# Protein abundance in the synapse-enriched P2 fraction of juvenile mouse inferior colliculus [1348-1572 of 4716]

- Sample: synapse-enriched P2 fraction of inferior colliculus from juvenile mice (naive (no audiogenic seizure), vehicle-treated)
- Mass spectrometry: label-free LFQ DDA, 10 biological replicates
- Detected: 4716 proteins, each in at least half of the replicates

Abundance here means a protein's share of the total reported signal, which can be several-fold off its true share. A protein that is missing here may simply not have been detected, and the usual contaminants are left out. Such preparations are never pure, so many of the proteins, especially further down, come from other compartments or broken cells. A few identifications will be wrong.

Symbol	Accession	Protein name	Amount (ppm)	Detected in	Known location
Sptb	Q3UGX2	Spectrin beta chain	98	10/10	
Rmdn3	Q3UJU9	Regulator of microtubule dynamics protein 3	98	10/10	mitochondrion and cytoplasm
Adgrl1	Q80TR1	Adhesion G protein-coupled receptor L1	98	10/10	cell membrane and cell projection
Trim2	Q9ESN6	Tripartite motif-containing protein 2	98	10/10	cytoplasm
Mapk3	Q63844	Mitogen-activated protein kinase 3	98	10/10	cytoplasm and nucleus
Nsdhl	Q9R1J0	Sterol-4-alpha-carboxylate 3-dehydrogenase, decarboxylating	98	10/10	endoplasmic reticulum and lipid droplet
Flot2	Q60634	Flotillin-2	98	10/10	cell membrane and membrane
Homer1	Q9Z2Y3	Homer protein homolog 1	98	10/10	cytoplasm and postsynaptic density
Calb1	P12658	Calbindin	98	10/10	
Nrn1	Q8CFV4	Neuritin	98	10/10	cell membrane and synapse
H1-5	P43276	Histone H1.5	98	10/10	nucleus and chromosome
Pgls	Q9CQ60	6-phosphogluconolactonase	98	10/10	cytoplasm
Ergic1	Q9DC16	Endoplasmic reticulum-Golgi intermediate compartment protein 1	98	10/10	endoplasmic reticulum and Golgi
Emc2	Q9CRD2	ER membrane protein complex subunit 2	98	10/10	endoplasmic reticulum
Q8C3W1	Q8C3W1	Uncharacterized protein C1orf198 homolog	98	10/10	cytoplasm
Nudt11/Nudt10	P0C028	Diphosphoinositol polyphosphate phosphohydrolase 3-beta	98	10/10	cytoplasm
Psip1	Q99JF8	PC4 and SFRS1-interacting protein	97	10/10	nucleus
Ctnna1	P26231	Catenin alpha-1	97	10/10	cytoplasm and cytoskeleton
Pccb	Q99MN9	Propionyl-CoA carboxylase beta chain, mitochondrial	97	10/10	mitochondrion
Wars1	P32921	Tryptophan--tRNA ligase, cytoplasmic	97	10/10	cytoplasm
Vbp1	P61759	Prefoldin subunit 3	97	10/10	cytoplasm and nucleus
Mydgf	Q9CPT4	Myeloid-derived growth factor	97	10/10	secreted and endoplasmic reticulum
Ppm1e	Q80TL0	Protein phosphatase 1E	97	10/10	nucleus and cytoplasm
Nsfl1c	Q9CZ44	NSFL1 cofactor p47	96	10/10	nucleus and Golgi
Cops3	O88543	COP9 signalosome complex subunit 3	96	10/10	cytoplasm and nucleus
Gnb4	P29387	Guanine nucleotide-binding protein subunit beta-4	96	10/10	
Upf1	Q9EPU0	Regulator of nonsense transcripts 1	96	10/10	cytoplasm and p-body
Psmb4	P99026	Proteasome subunit beta type-4	96	10/10	cytoplasm and nucleus
Rap1b	Q99JI6	Ras-related protein Rap-1b	96	10/10	cell membrane and cytoplasm
Stxbp6	Q8R3T5	Syntaxin-binding protein 6	96	10/10	cytoplasm and membrane
Map4k3	Q99JP0	Mitogen-activated protein kinase kinase kinase kinase 3	96	10/10	
Pdcd6ip	Q9WU78	Programmed cell death 6-interacting protein	96	10/10	cytoplasm and cytosol
Lancl2	Q9JJK2	LanC-like protein 2	96	10/10	nucleus and cytoplasm
Psma4	Q9R1P0	Proteasome subunit alpha type-4	96	10/10	cytoplasm and nucleus
Ubap2l	Q80X50	Ubiquitin-associated protein 2-like	96	10/10	nucleus and chromosome
Kars1	Q99MN1	Lysine--tRNA ligase	95	10/10	cytoplasm and cytosol
Neb	E9Q1W3	Nebulin	95	10/10	
Plpbp	Q9Z2Y8	Pyridoxal phosphate homeostasis protein	95	10/10	
Abcd3	P55096	ATP-binding cassette sub-family D member 3	95	10/10	peroxisome
Dars1	Q922B2	Aspartate--tRNA ligase, cytoplasmic	95	10/10	cytoplasm
Psmc4	P54775	26S proteasome regulatory subunit 6B	95	10/10	cytoplasm and nucleus
Fkbp4	P30416	Peptidyl-prolyl cis-trans isomerase FKBP4	95	10/10	cytoplasm and cytosol
Slc30a1	Q60738	Proton-coupled zinc antiporter SLC30A1	95	10/10	cell membrane and basolateral cell membrane
Hap1	O35668	Huntingtin-associated protein 1	95	10/10	cytoplasm and presynapse
Gstz1	Q9WVL0	Maleylacetoacetate isomerase	95	10/10	cytoplasm
Scai	Q8C8N2	Protein SCAI	95	10/10	membrane and nucleus
Comtd1	Q8BIG7	Catechol O-methyltransferase domain-containing protein 1	95	10/10	membrane
Abhd3	Q91ZH7	Phospholipase ABHD3	95	10/10	membrane
Olfm1	O88998	Noelin	95	10/10	secreted and synapse
Fhl1	P97447	Four and a half LIM domains protein 1	94	10/10	cytoplasm and nucleus
Guk1	Q64520	Guanylate kinase	94	10/10	photoreceptor inner segment and cytoplasm
Mecr	Q9DCS3	Enoyl-[acyl-carrier-protein] reductase, mitochondrial	94	10/10	mitochondrion
Fahd2a	Q3TC72	Oxaloacetate tautomerase Fahd2a, mitochondrial	94	10/10	mitochondrion
Phyhip	Q8K0S0	Phytanoyl-CoA hydroxylase-interacting protein	94	10/10	
Ehd1	Q9WVK4	EH domain-containing protein 1	94	10/10	recycling endosome membrane and early endosome membrane
Slc6a9	P28571	Sodium- and chloride-dependent glycine transporter 1	94	10/10	cell membrane
Grb2	Q60631	Growth factor receptor-bound protein 2	94	10/10	nucleus and cytoplasm
Mrrf	Q9D6S7	Ribosome-recycling factor, mitochondrial	94	10/10	mitochondrion
Qki	Q9QYS9	KH domain-containing RNA-binding protein QKI	93	10/10	cytoplasm and nucleus
Aldh1b1	Q9CZS1	Aldehyde dehydrogenase X, mitochondrial	93	10/10	mitochondrion
Hmgcs1	Q8JZK9	Hydroxymethylglutaryl-CoA synthase, cytoplasmic	93	10/10	cytoplasm
Sdr39u1	Q5M8N4	Epimerase family protein SDR39U1	93	10/10	
Mcu	Q3UMR5	Calcium uniporter protein, mitochondrial	93	10/10	mitochondrion
Eif3m	Q99JX4	Eukaryotic translation initiation factor 3 subunit M	93	10/10	cytoplasm
Lamtor5	Q9D1L9	Ragulator complex protein LAMTOR5	93	10/10	lysosome and cytoplasm
Plcxd3	Q8BLJ3	PI-PLC X domain-containing protein 3	93	10/10	cytoplasm
Psmd12	Q9D8W5	26S proteasome non-ATPase regulatory subunit 12	93	10/10	
Pex5l	Q8C437	PEX5-related protein	93	10/10	cytoplasm and membrane
Ndufaf2	Q59J78	NADH dehydrogenase [ubiquinone] 1 alpha subcomplex assembly factor 2	92	10/10	mitochondrion
Clu	Q06890	Clusterin	92	10/10	secreted and nucleus
Eif2s2	Q99L45	Eukaryotic translation initiation factor 2 subunit 2	92	10/10	cytoplasm and cytosol
Mmgt1	Q8K273	ER membrane protein complex subunit 5	92	10/10	endoplasmic reticulum and Golgi
Stxbp5	Q8K400	Syntaxin-binding protein 5	92	10/10	cytoplasm and cell membrane
Fgf12	P61329	Fibroblast growth factor 12	92	10/10	nucleus
Eci2	Q9WUR2	Enoyl-CoA delta isomerase 2	92	10/10	mitochondrion and peroxisome
Slirp	Q9D8T7	SRA stem-loop-interacting RNA-binding protein, mitochondrial	92	10/10	mitochondrion and nucleus
Afg3l2	Q8JZQ2	Mitochondrial inner membrane m-AAA protease component AFG3L2	92	10/10	mitochondrion
Pclo	Q9QYX7	Protein piccolo	92	10/10	presynaptic active zone
Sar1a	P36536	Small COPII coat GTPase SAR1A	91	10/10	endoplasmic reticulum and Golgi
Trp53i11	Q4QQM4	Tumor protein p53-inducible protein 11	91	10/10	membrane
Galnt16	Q9JJ61	Polypeptide N-acetylgalactosaminyltransferase 16	91	10/10	Golgi
Tpp1	O89023	Tripeptidyl-peptidase 1	91	10/10	lysosome and melanosome
Eif3b	Q8JZQ9	Eukaryotic translation initiation factor 3 subunit B	91	10/10	cytoplasm and stress granule
Eri3	Q8C460	ERI1 exoribonuclease 3	91	10/10	
M6pr	P24668	Cation-dependent mannose-6-phosphate receptor	91	10/10	lysosome
Tmx4	Q8C0L0	Thioredoxin-related transmembrane protein 4	91	10/10	nucleus and endoplasmic reticulum
Fam136a	Q9CR98	Protein FAM136A	91	10/10	
Psmc3	O88685	26S proteasome regulatory subunit 6A	91	10/10	cytoplasm and nucleus
Psmc6	P62334	26S proteasome regulatory subunit 10B	91	10/10	cytoplasm and nucleus
Fahd1	Q8R0F8	Oxaloacetate tautomerase FAHD1, mitochondrial	91	10/10	mitochondrion and cytoplasm
Coq9	Q8K1Z0	Ubiquinone biosynthesis protein COQ9, mitochondrial	90	10/10	mitochondrion
Iscu	Q9D7P6	Iron-sulfur cluster assembly enzyme ISCU	90	10/10	mitochondrion
Nsg2	P47759	Neuronal vesicle trafficking-associated protein 2	90	10/10	membrane and Golgi
Tmem35a	Q9D328	Novel acetylcholine receptor chaperone	90	10/10	peroxisome and cytoplasmic vesicle
Me3	Q8BMF3	NADP-dependent malic enzyme, mitochondrial	90	10/10	mitochondrion
Nova2	A0A1W2P872	RNA-binding protein Nova-2	90	10/10	nucleus
Taok2	Q6ZQ29	Serine/threonine-protein kinase TAO2	90	10/10	cytoplasmic vesicle membrane and cytoplasm
Ubr4	A2AN08	E3 ubiquitin-protein ligase UBR4	90	10/10	cytoplasm and cytoskeleton
Sort1	Q6PHU5	Sortilin	90	10/10	Golgi and endosome membrane
Cxadr	P97792	Coxsackievirus and adenovirus receptor homolog	90	10/10	cell membrane and basolateral cell membrane
Pspc1	Q8R326	Paraspeckle component 1	90	10/10	nucleus and nucleolus
Trap1	Q9CQN1	Heat shock protein 75 kDa, mitochondrial	89	10/10	mitochondrion
H2az1	P0C0S6	Histone H2A.Z	89	10/10	nucleus and chromosome
Psmd8	Q9CX56	26S proteasome non-ATPase regulatory subunit 8	89	10/10	
Ensa	P60840	Alpha-endosulfine	89	10/10	cytoplasm
Scn1a	A2APX8	Sodium channel protein type 1 subunit alpha	89	10/10	cell membrane
Prkra	Q9WTX2	Interferon-inducible double-stranded RNA-dependent protein kinase activator A	89	10/10	cytoplasm and perinuclear region
Slc12a2	P55012	Solute carrier family 12 member 2	89	10/10	basolateral cell membrane
Ppp1cc	P63087	Serine/threonine-protein phosphatase PP1-gamma catalytic subunit	89	10/10	cytoplasm and nucleus
Baiap2	Q8BKX1	BAR/IMD domain-containing adapter protein 2	89	10/10	cytoplasm and membrane
Serpine2	Q07235	Glia-derived nexin	89	10/10	secreted and extracellular space
Usp14	Q9JMA1	Ubiquitin carboxyl-terminal hydrolase 14	89	10/10	cytoplasm and cell membrane
Itgav	P43406	Integrin alpha-V	89	10/10	cell membrane and cell junction
Pfdn5	Q9WU28	Prefoldin subunit 5	89	10/10	nucleus
Mtx1	P47802	Metaxin-1	89	10/10	mitochondrion
Mapk10	Q61831	Mitogen-activated protein kinase 10	88	10/10	cytoplasm and membrane
Slc4a1	P04919	Band 3 anion transport protein	88	10/10	cell membrane and basolateral cell membrane
Psmd3	P14685	26S proteasome non-ATPase regulatory subunit 3	88	10/10	
Usp10	P52479	Ubiquitin carboxyl-terminal hydrolase 10	88	10/10	cytoplasm and nucleus
Psmd6	Q99JI4	26S proteasome non-ATPase regulatory subunit 6	88	10/10	
Capns1	O88456	Calpain small subunit 1	88	10/10	cytoplasm and cell membrane
Gfra2	O08842	GDNF family receptor alpha-2	88	10/10	cell membrane
Kcna2	P63141	Potassium voltage-gated channel subfamily A member 2	88	10/10	cell membrane and membrane
Adcyap1r1	P70205	Pituitary adenylate cyclase-activating polypeptide type I receptor	88	10/10	cell membrane
Col6a4	A2AX52	Collagen alpha-4(VI) chain	88	10/10	secreted and extracellular space
Ahi1	Q8K3E5	Jouberin	88	10/10	cytoplasm and cytoskeleton
Ugp2	Q91ZJ5	UTP--glucose-1-phosphate uridylyltransferase	88	10/10	cytoplasm
Sema7a	Q9QUR8	Semaphorin-7A	88	10/10	cell membrane
Trappc5	Q9CQA1	Trafficking protein particle complex subunit 5	87	10/10	Golgi and endoplasmic reticulum
Myo18a	Q9JMH9	Unconventional myosin-XVIIIa	87	10/10	Golgi and cytoplasm
Rdx	P26043	Radixin	87	10/10	cell membrane and cytoplasm
Cadm1	Q8R5M8	Cell adhesion molecule 1	87	10/10	cell membrane and synaptic cell membrane
Ppp1ca	P62137	Serine/threonine-protein phosphatase PP1-alpha catalytic subunit	87	10/10	cytoplasm and nucleus
Tomm22	Q9CPQ3	Mitochondrial import receptor subunit TOM22 homolog	87	10/10	mitochondrion
Iars1	Q8BU30	Isoleucine--tRNA ligase, cytoplasmic	87	10/10	cytoplasm and cytosol
Rad23b	P54728	UV excision repair protein RAD23 homolog B	87	10/10	nucleus and cytoplasm
Gdpd1	Q9CRY7	Lysophospholipase D GDPD1	87	10/10	cytoplasm and membrane
Pitrm1	Q8K411	Presequence protease, mitochondrial	86	10/10	mitochondrion
Spcs2	Q9CYN2	Signal peptidase complex subunit 2	86	10/10	endoplasmic reticulum
Dtd1	Q9DD18	D-aminoacyl-tRNA deacylase 1	86	10/10	nucleus and cytoplasm
Lypla2	Q9WTL7	Acyl-protein thioesterase 2	86	10/10	cytoplasm
Eif3c	Q8R1B4	Eukaryotic translation initiation factor 3 subunit C	86	10/10	cytoplasm
Eif1	P48024	Eukaryotic translation initiation factor 1	86	10/10	cytoplasm
Arsb	P50429	Arylsulfatase B	86	10/10	lysosome and cell surface
Pfkl	P12382	ATP-dependent 6-phosphofructokinase, liver type	86	10/10	cytoplasm
Exog	Q8C163	Nuclease EXOG, mitochondrial	85	10/10	mitochondrion
Snx5	Q9D8U8	Sorting nexin-5	85	10/10	endosome and early endosome
Matr3	Q8K310	Matrin-3	85	10/10	nucleus
Cds2	Q99L43	Phosphatidate cytidylyltransferase 2	85	10/10	endoplasmic reticulum
Cacnb4	Q8R0S4	Voltage-dependent L-type calcium channel subunit beta-4	85	10/10	
Plppr3	Q7TPB0	Phospholipid phosphatase-related protein type 3	85	10/10	membrane
C3	P01027	Complement C3	85	10/10	secreted and cell surface
Tprg1l	Q9DBS2	Tumor protein p63-regulated gene 1-like protein	85	10/10	cytoplasmic vesicle and secretory vesicle
Mbnl2	Q8C181	Muscleblind-like protein 2	85	10/10	nucleus and cytoplasm
Tnc	Q80YX1	Tenascin	85	10/10	secreted and extracellular space
Myh11	A0A2R8VHF9	Myosin-11	84	8/10	
Psmd14	O35593	26S proteasome non-ATPase regulatory subunit 14	84	10/10	
Psmc2	P46471	26S proteasome regulatory subunit 7	84	10/10	cytoplasm
Abce1	P61222	ATP-binding cassette sub-family E member 1	84	10/10	cytoplasm and mitochondrion
Mccc2	Q3ULD5	Methylcrotonoyl-CoA carboxylase beta chain, mitochondrial	84	10/10	mitochondrion
Btf3l4	Q9CQH7	Transcription factor BTF3 homolog 4	84	10/10	
Sgta	Q8BJU0	Small glutamine-rich tetratricopeptide repeat-containing protein alpha	84	10/10	cytoplasm and nucleus
Myh9	Q8VDD5	Myosin-9	84	10/10	cytoplasm and cytoskeleton
Prmt1	Q9JIF0	Protein arginine N-methyltransferase 1	84	10/10	nucleus and nucleoplasm
Nnt	Q61941	NAD(P) transhydrogenase, mitochondrial	84	10/10	mitochondrion
Ptcd3	Q14C51	Small ribosomal subunit protein mS39	84	10/10	mitochondrion
Pitpnm1	O35954	Membrane-associated phosphatidylinositol transfer protein 1	84	10/10	cytoplasm and Golgi
Ppm1a	P49443	Protein phosphatase 1A	84	10/10	nucleus and cytoplasm
Atxn10	P28658	Ataxin-10	83	10/10	cytoplasm and perinuclear region
Ephx1	Q9D379	Epoxide hydrolase 1	83	10/10	microsome membrane and endoplasmic reticulum
Hint3	Q9CPS6	Adenosine 5'-monophosphoramidase HINT3	83	10/10	cytoplasm and nucleus
Twf1	Q91YR1	Twinfilin-1	83	10/10	cytoplasm and cytoskeleton
Cdk16	Q04735	Cyclin-dependent kinase 16	83	10/10	cytoplasm and cytoplasmic vesicle
Pak2	Q8CIN4	Serine/threonine-protein kinase PAK 2	83	10/10	cytoplasm and nucleus
Timm50	Q9D880	Mitochondrial import inner membrane translocase subunit TIM50	83	10/10	mitochondrion
Snx1	Q9WV80	Sorting nexin-1	83	10/10	endosome membrane and Golgi
Inpp5a	Q7TNC9	Inositol polyphosphate-5-phosphatase A	83	10/10	cell membrane and cell projection
Hint2	Q9D0S9	Adenosine 5'-monophosphoramidase HINT2	83	10/10	mitochondrion
Ap3d1	O54774	AP-3 complex subunit delta-1	83	10/10	cytoplasm and Golgi
Nt5dc3	Q3UHB1	5'-nucleotidase domain-containing protein 3	82	10/10	
Klc1	O88447	Kinesin light chain 1	82	10/10	cell projection and growth cone
Vti1b	O88384	Vesicle transport through interaction with t-SNAREs homolog 1B	82	10/10	early endosome membrane and late endosome membrane
Tbca	P48428	Tubulin-specific chaperone A	82	10/10	cytoplasm and cytoskeleton
Cfap298	Q8BL95	Cilia- and flagella-associated protein 298	82	10/10	cytoplasm and cytoskeleton
Mtnd5	P03921	NADH-ubiquinone oxidoreductase chain 5	82	10/10	mitochondrion
Nfu1	Q9QZ23	NFU1 iron-sulfur cluster scaffold homolog, mitochondrial	82	10/10	mitochondrion and cytoplasm
Psmd2	Q8VDM4	26S proteasome non-ATPase regulatory subunit 2	82	10/10	
Ociad2	Q9D8W7	OCIA domain-containing protein 2	82	10/10	endosome and mitochondrion
Dnaja1	P63037	DnaJ homolog subfamily A member 1	82	10/10	membrane and cytoplasm
Uba5	Q8VE47	Ubiquitin-like modifier-activating enzyme 5	82	10/10	cytoplasm and nucleus
Ogt	Q8CGY8	UDP-N-acetylglucosamine--peptide N-acetylglucosaminyltransferase 110 kDa subunit	82	10/10	cytoplasm and nucleus
Eif4g3	Q80XI3	Eukaryotic translation initiation factor 4 gamma 3	82	10/10	
Ppp1r1a	Q9ERT9	Protein phosphatase 1 regulatory subunit 1A	82	10/10	
Clcn3	P51791	H(+)/Cl(-) exchange transporter 3	82	10/10	cytoplasmic vesicle and secretory vesicle membrane
Dlgap2	Q8BJ42	Disks large-associated protein 2	82	10/10	cell membrane and postsynaptic density
Fsd1	Q7TPM6	Fibronectin type III and SPRY domain-containing protein 1	81	10/10	cytoplasm and cytoskeleton
Prkar1b	P12849	cAMP-dependent protein kinase type I-beta regulatory subunit	81	10/10	cell membrane
Eif3i	Q9QZD9	Eukaryotic translation initiation factor 3 subunit I	81	10/10	cytoplasm
Pycr2	Q922Q4	Pyrroline-5-carboxylate reductase 2	81	10/10	cytoplasm and mitochondrion
Manf	Q9CXI5	Mesencephalic astrocyte-derived neurotrophic factor	81	10/10	secreted and endoplasmic reticulum
Adrm1	Q9JKV1	Proteasomal ubiquitin receptor ADRM1	81	10/10	cytoplasm and nucleus
Rasgrf2	P70392	Ras-specific guanine nucleotide-releasing factor 2	81	10/10	cytoplasm and cell membrane
Prep	Q9QUR6	Prolyl endopeptidase	81	10/10	cytoplasm
Eif3e	P60229	Eukaryotic translation initiation factor 3 subunit E	81	10/10	cytoplasm and nucleus
Acadvl	P50544	Very long-chain specific acyl-CoA dehydrogenase, mitochondrial	81	10/10	mitochondrion
Emc1	Q8C7X2	ER membrane protein complex subunit 1	81	10/10	endoplasmic reticulum
Wdr47	Q8CGF6	WD repeat-containing protein 47	81	10/10	cytoplasm and cytoskeleton
Psmc1	P62192	26S proteasome regulatory subunit 4	81	10/10	cytoplasm and nucleus
Syt7	Q9R0N7	Synaptotagmin-7	80	10/10	cell membrane and presynaptic cell membrane
Agpat3	Q9D517	1-acyl-sn-glycerol-3-phosphate acyltransferase gamma	80	10/10	endoplasmic reticulum and nucleus
Dlg3	P70175	Disks large homolog 3	80	10/10	
Slc6a17	Q8BJI1	Sodium-dependent neutral amino acid transporter SLC6A17	80	10/10	cytoplasmic vesicle and secretory vesicle
Shfl	Q8CAK3	Shiftless antiviral inhibitor of ribosomal frameshifting protein homolog	80	10/10	cytoplasm and nucleus
Itpa	Q9D892	Inosine triphosphate pyrophosphatase	80	10/10	cytoplasm
Eif3j2/Eif3j1	Q66JS6	Eukaryotic translation initiation factor 3 subunit J-B	80	10/10	cytoplasm
Arf5	P84084	ADP-ribosylation factor 5	80	10/10	Golgi and cytoplasm
Lamtor2	Q9JHS3	Ragulator complex protein LAMTOR2	80	10/10	late endosome membrane and lysosome
Map2k2	Q63932	Dual specificity mitogen-activated protein kinase kinase 2	80	10/10	cytoplasm and membrane
Ago2	Q8CJG0	Protein argonaute-2	80	10/10	cytoplasm and p-body
Inpp4a	Q9EPW0	Inositol polyphosphate-4-phosphatase type I A	80	10/10	early endosome membrane and recycling endosome membrane
Akap5	D3YVF0	A-kinase anchor protein 5	80	10/10	postsynaptic recycling endosome membrane and cell projection
Vps28	Q9D1C8	Vacuolar protein sorting-associated protein 28 homolog	80	10/10	cell membrane and late endosome membrane
Itfg1	Q99KW9	T-cell immunomodulatory protein	80	10/10	secreted and membrane
Txndc12	Q9CQU0	Thioredoxin domain-containing protein 12	80	10/10	endoplasmic reticulum
Glrx3	Q9CQM9	Glutaredoxin-3	80	10/10	cytoplasm and cytosol